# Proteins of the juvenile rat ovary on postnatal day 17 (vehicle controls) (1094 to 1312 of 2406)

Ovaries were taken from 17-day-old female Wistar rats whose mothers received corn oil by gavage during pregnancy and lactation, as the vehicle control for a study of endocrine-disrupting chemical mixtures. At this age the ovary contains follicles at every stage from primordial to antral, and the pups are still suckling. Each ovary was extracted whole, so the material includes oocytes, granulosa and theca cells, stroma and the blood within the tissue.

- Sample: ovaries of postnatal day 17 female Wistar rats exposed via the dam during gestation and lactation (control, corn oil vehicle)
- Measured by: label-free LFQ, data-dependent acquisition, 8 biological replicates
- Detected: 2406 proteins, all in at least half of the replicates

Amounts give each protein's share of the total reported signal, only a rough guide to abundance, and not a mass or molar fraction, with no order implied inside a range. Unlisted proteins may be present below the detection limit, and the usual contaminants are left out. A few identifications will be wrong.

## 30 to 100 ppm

| symbol | name |
| --- | --- |
| Acsl1 | Long-chain-fatty-acid--CoA ligase 1 |
| Actg2 | Actin, gamma-enteric smooth muscle |
| Adss | Adenylosuccinate synthetase isozyme 2 |
| Afg2a | AFG2 AAA ATPase homolog A |
| Aimp1 | Aminoacyl tRNA synthetase complex-interacting multifunctional protein 1 |
| Aldh3a2 | Aldehyde dehydrogenase family 3 member A2 |
| Anp32e | Acidic leucine-rich nuclear phosphoprotein 32 family member E |
| Anxa7 | Annexin |
| Ap1b1 | AP-1 complex subunit beta-1 |
| Apeh | Acylamino-acid-releasing enzyme |
| Apmap | Adipocyte plasma membrane-associated protein |
| Aqr |  |
| Arf6 | ADP-ribosylation factor 6 |
| Arfgap2 | ADP-ribosylation factor GTPase-activating protein 2 |
| Arfip1 | Arfaptin-1 |
| Arl3 | ADP-ribosylation factor-like protein 3 |
| Asph | Aspartyl/asparaginyl beta-hydroxylase |
| Atp6v1b2 | V-type proton ATPase subunit B, brain isoform |
| Blvra | Biliverdin reductase A |
| Brat1 | Integrator complex assembly factor BRAT1 |
| Camk2d | Calcium/calmodulin-dependent protein kinase type II subunit delta |
| Canx | Calnexin |
| Capg | Macrophage-capping protein |
| Carhsp1 | Calcium-regulated heat stable protein 1 |
| Cbx1 | Chromobox 1 |
| Cdc37 | Hsp90 co-chaperone Cdc37 |
| Cdc5l | Cell division cycle 5-like protein |
| Cfh |  |
| Clint1 | Enthoprotin |
| Clns1a | Methylosome subunit pICln |
| Cndp2 | Cytosolic non-specific dipeptidase |
| Cops3 | COP9 signalosome complex subunit 3 |
| Cops5 | COP9 signalosome complex subunit 5 |
| Copz1 | Coatomer subunit zeta |
| Coro1c | Coronin |
| Cpsf6 | Cleavage and polyadenylation specificity factor subunit 6 |
| Crk | Adapter molecule crk |
| Crtap | Cartilage associated protein |
| Cstf2t |  |
| Ctsz | Cathepsin Z |
| Cul4a | Cullin-4A |
| Cygb | Cytoglobin |
| Dab2 | Disabled homolog 2 |
| Dap3 | Small ribosomal subunit protein mS29 |
| Ddx18 | ATP-dependent RNA helicase |
| Dlst | Dihydrolipoyllysine-residue succinyltransferase component of 2-oxoglutarate dehydrogenase complex, mitochondrial |
| Dnajc3 | DnaJ homolog subfamily C member 3 |
| Dnmt1 | DNA (cytosine-5)-methyltransferase 1 |
| Dpm1 | Dolichol-phosphate mannosyltransferase subunit 1 |
| Dpt | Dermatopontin |
| Dynll2 | Dynein light chain 2, cytoplasmic |
| Dynlrb1 | Dynein light chain roadblock-type 1 |
| Ecpas | Ecm29 proteasome adaptor and scaffold |
| Eef1e1 |  |
| Ehd1 | EH domain-containing protein 1 |
| Eif1ax | Eukaryotic translation initiation factor 4C |
| Eif2a | Eukaryotic translation initiation factor 2A |
| Eif2s2 |  |
| Eif4a2 | Eukaryotic initiation factor 4A-II |
| Eif4b | Eukaryotic translation initiation factor 4B |
| Eif6 | Eukaryotic translation initiation factor 6 |
| Eloc | Elongin-C |
| Emilin1 | Elastin microfibril interfacer 1 |
| Enpep | Glutamyl aminopeptidase |
| Erlin2 | Erlin-2 |
| Etf1 | Eukaryotic peptide chain release factor subunit 1 |
| Exosc10 | Exosome complex component 10 |
| Fam114a1 | Family with sequence similarity 114, member A1 |
| Fdps | Farnesyl pyrophosphate synthase |
| Fetub | Fetuin-B |
| Fmod | Fibromodulin |
| Foxl2 |  |
| Galns | N-acetylgalactosamine-6-sulfatase |
| Gcdh | Glutaryl-CoA dehydrogenase, mitochondrial |
| Gclm | Glutamate--cysteine ligase regulatory subunit |
| Get3 | ATPase Get3 |
| Glipr2 | GLI pathogenesis-related 2 |
| Gm2a | GM2 ganglioside activator |
| Golph3 | Golgi phosphoprotein 3 |
| Gpc4 | Glypican 4 |
| Grhpr | Glyoxylate reductase/hydroxypyruvate reductase |
| Grsf1 | G-rich sequence factor 1 |
| Hdac6 | Protein deacetylase HDAC6 |
| Hdhd3 |  |
| Hexa | Beta-hexosaminidase subunit alpha |
| Hgs | Hepatocyte growth factor-regulated tyrosine kinase substrate |
| Hnrnph3 | Heterogeneous nuclear ribonucleoprotein H3 |
| Hnrnpul2 | Heterogeneous nuclear ribonucleoprotein U-like 2 |
| Hsd17b1 | Estradiol 17-beta-dehydrogenase 1 |
| Hsd17b12 | Very-long-chain 3-oxoacyl-CoA reductase |
| Hspa12b | Heat shock protein family A (Hsp70) member 12B |
| Hspa1b/Hspa1a | Heat shock 70 kDa protein 1B |
| Iars2 | isoleucine--tRNA ligase |
| Kdm1a |  |
| Krt19 | Keratin, type I cytoskeletal 19 |
| Krt8 | Keratin, type II cytoskeletal 8 |
| Lama5 | Laminin subunit alpha-5 |
| Lancl1 | Glutathione S-transferase LANCL1 |
| Lancl2 | LanC-like protein 2 |
| Larp4 |  |
| Lgals3bp | Galectin-3-binding protein |
| Lman1 | Protein ERGIC-53 |
| Lman2 | Lman2 protein |
| Lmcd1 | LIM and cysteine-rich domains protein 1 |
| Lrpap1 | Alpha-2-macroglobulin receptor-associated protein |
| Lsm2 |  |
| Lsm7 |  |
| Lsm8 |  |
| Lta4h | Leukotriene A-4 hydrolase |
| M0R849 |  |
| Maged2 | Melanoma-associated antigen D1 |
| Magoh | Protein mago nashi homolog |
| Manf | Mesencephalic astrocyte-derived neurotrophic factor |
| Maob | Amine oxidase [flavin-containing] B |
| Map2k4 | Dual specificity mitogen-activated protein kinase kinase 4 |
| Mapk1 | Mitogen-activated protein kinase 1 |
| Mcpt1 | Mast cell protease 1 |
| Mesd | LRP chaperone MESD |
| Metap1 | Methionine aminopeptidase 1 |
| Minpp1 | Multiple inositol polyphosphate phosphatase 1 |
| Mpc1 | Mitochondrial pyruvate carrier 1 |
| Mta2 | Metastasis-associated gene family, member 2 |
| Mtch1 | Mitochondrial carrier homolog 1 |
| Mtx2 | Metaxin 2 |
| Mvp | Major vault protein |
| Myef2 | Myelin expression factor 2 |
| Myg1 | MYG1 exonuclease |
| Myh9 | Myosin-9 |
| Ndufa13 | NADH dehydrogenase [ubiquinone] 1 alpha subcomplex subunit 13 |
| Ndufb10 | NADH dehydrogenase [ubiquinone] 1 beta subcomplex subunit 10 |
| Ndufb9 | NADH dehydrogenase [ubiquinone] 1 beta subcomplex subunit 9 |
| Ndufc2 | NADH dehydrogenase [ubiquinone] 1 subunit C2 |
| Ndufs4 | NADH dehydrogenase [ubiquinone] iron-sulfur protein 4, mitochondrial |
| Npepl1 | Aminopeptidase-like 1 |
| Npl | N-acetylneuraminate lyase |
| Npm3 | Nucleoplasmin-3 |
| Nup155 | Nuclear pore complex protein Nup155 |
| Nup37 | Nucleoporin Nup37 |
| Nup93 | Nuclear pore complex protein Nup93 |
| Osbp | Oxysterol-binding protein |
| P01835 | Ig kappa chain C region, B allele |
| P20759 | Ig gamma-1 chain C region |
| P4ha1 | Prolyl 4-hydroxylase subunit alpha-1 |
| Papss1 | 3'-phosphoadenosine 5'-phosphosulfate synthase 1 |
| Pccb | Propionyl-CoA carboxylase beta chain, mitochondrial |
| Pcolce | Procollagen C-endopeptidase enhancer 1 |
| Pdha1 | Pyruvate dehydrogenase E1 component subunit alpha, somatic form, mitochondrial |
| Pdk3 |  |
| Pds5b | Sister chromatid cohesion protein PDS5 homolog B |
| Pdxdc1 | Pyridoxal-dependent decarboxylase domain-containing protein 1 |
| Pdxk | Pyridoxal kinase |
| Pgp | Glycerol-3-phosphate phosphatase |
| Pgrmc1 | Membrane-associated progesterone receptor component 1 |
| Pin1 | Peptidyl-prolyl cis-trans isomerase |
| Plaa | Phospholipase A-2-activating protein |
| Pmpca | Mitochondrial-processing peptidase subunit alpha |
| Polr2a | DNA-directed RNA polymerase |
| Polr2b | DNA-directed RNA polymerase |
| Polr2e | DNA-directed RNA polymerases I, II, and III subunit RPABC1 |
| Pon2 | Serum paraoxonase/arylesterase 2 |
| Ppp1ca | Serine/threonine-protein phosphatase PP1-alpha catalytic subunit |
| Ppp1r7 | Protein phosphatase 1 regulatory subunit 7 |
| Ppp2r5d | Serine/threonine-protein phosphatase 2A 56 kDa regulatory subunit |
| Ppp6c | Serine/threonine-protein phosphatase 6 catalytic subunit |
| Prkar2a | cAMP-dependent protein kinase type II-alpha regulatory subunit |
| Prmt5 | Protein arginine N-methyltransferase 5 |
| Prpf31 | U4/U6 small nuclear ribonucleoprotein Prp31 |
| Prpsap1 | Phosphoribosyl pyrophosphate synthase-associated protein 1 |
| Psip1 | PC4 and SFRS1-interacting protein |
| Psmb9 | Proteasome subunit beta type |
| Pxdn |  |
| Qdpr | Dihydropteridine reductase |
| Rangap1 | RAN GTPase activating protein 1 |
| Ripor2/Ftl1 | Rho family-interacting cell polarization regulator 2 |
| Rnaseh2c | Ribonuclease H2, subunit C |
| Rnpep | Aminopeptidase B |
| Romo1 | Reactive oxygen species modulator 1 |
| Rpa1 | Replication protein A subunit |
| Rpl34 | Large ribosomal subunit protein eL34 |
| Rprd1b | Regulation of nuclear pre-mRNA domain-containing protein |
| Rps25 | Small ribosomal subunit protein eS25 |
| Rrm1 | Ribonucleoside-diphosphate reductase |
| S100b | Protein S100-B |
| Sap18 | Histone deacetylase complex subunit SAP18 |
| Sar1b | Small COPII coat GTPase SAR1B |
| Sec24b | SEC24 homolog B, COPII coat complex component |
| Sec24c | SEC24 homolog C, COPII coat complex component |
| Sel1l | Protein sel-1 homolog 1 |
| Sfn | Stratifin |
| Slc25a10 | Mitochondrial dicarboxylate carrier |
| Slc25a12 | Electrogenic aspartate/glutamate antiporter SLC25A12, mitochondrial |
| Slc25a30 | Kidney mitochondrial carrier protein 1 |
| Smarca5 |  |
| Smarcc1 |  |
| Smarcc2 | SWI/SNF related, matrix associated, actin dependent regulator of chromatin, subfamily c, member 2 |
| Snx2 | Sorting nexin-2 |
| Srp54 | Signal recognition particle subunit SRP54 |
| Srp68 | Signal recognition particle subunit SRP68 |
| Srp72 | Signal recognition particle subunit SRP72 |
| Ssr4 | Translocon-associated protein subunit delta |
| Stat3 | Signal transducer and activator of transcription 3 |
| Stat5b | Signal transducer and activator of transcription 5B |
| Stk24 | Serine/threonine-protein kinase 24 |
| Stoml2 | Stomatin-like protein 2, mitochondrial |
| Timm17b | Translocase of inner mitochondrial membrane 17b |
| Timm23 | Mitochondrial import inner membrane translocase subunit Tim23 |
| Tmed2 | Transmembrane emp24 domain-containing protein 2 |
| Tnc |  |
| Trim25 | E3 ubiquitin/ISG15 ligase TRIM25 |
| Tsfm | Elongation factor Ts, mitochondrial |
| Tubg1 | Tubulin gamma-1 chain |
| Txndc12 | Thioredoxin domain-containing protein 12 |
| Uba3 | NEDD8-activating enzyme E1 catalytic subunit |
| Ubxn1 | UBX domain-containing protein 1 |
| Uhrf1 | E3 ubiquitin-protein ligase UHRF1 |
| Urad | 2-oxo-4-hydroxy-4-carboxy-5-ureidoimidazoline decarboxylase |
| Usp9x | Ubiquitin carboxyl-terminal hydrolase |
| Vps4b | vesicle-fusing ATPase |
| Yars1 | Tyrosine--tRNA ligase, cytoplasmic |